== Nc73EF (Neural conserved at 73EF, isoform I) in Drosophila melanogaster ==

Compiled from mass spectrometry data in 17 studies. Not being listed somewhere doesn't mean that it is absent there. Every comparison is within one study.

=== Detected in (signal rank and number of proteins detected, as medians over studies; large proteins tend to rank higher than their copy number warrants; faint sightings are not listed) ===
flight muscle: rank 26 of 2200 (1 study)
head: rank 44 of 5300 (3 studies, 28 to 120)
whole body: rank 77 of 3100 (3 studies, 56 to 220)
midgut: rank 99 of 1400 (3 studies, 28 to 140)
trachea: rank 75 of 700 (1 study)
S2R+ cells: rank 220 of 4200 (1 study)
female reproductive tract: rank 760 of 1700 (1 study)
male accessory gland: rank 1000 of 1600 (1 study)

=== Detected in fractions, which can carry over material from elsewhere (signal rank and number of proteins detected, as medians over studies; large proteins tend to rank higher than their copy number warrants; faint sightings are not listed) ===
Kc167 cells, nucleus: rank 88 of 3600 (1 study)
L2-4 cells, membranes: rank 390 of 3900 (1 study)
L2-4 cells, soluble nuclear extract: rank 430 of 3800 (1 study)
S2 cells, lipid droplets: rank 490 of 4100 (1 study)
L2-4 cells, final pellet: rank 460 of 3300 (1 study)
L2-4 cells, chromatin: rank 530 of 3400 (1 study)
embryo, nucleus: rank 580 of 3600 (1 study)
brain, mitochondria: rank 470 of 2000 (1 study)
L2-4 cells, cytoplasm: rank 880 of 3300 (1 study)

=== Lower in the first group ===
indirect flight muscles of adult Drosophila melanogaster; salm knockdown vs wild type: 3.5× (n=2)

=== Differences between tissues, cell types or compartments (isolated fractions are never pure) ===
Drosophila melanogaster; jump muscle vs flight muscle: 8.8× lower (n=2)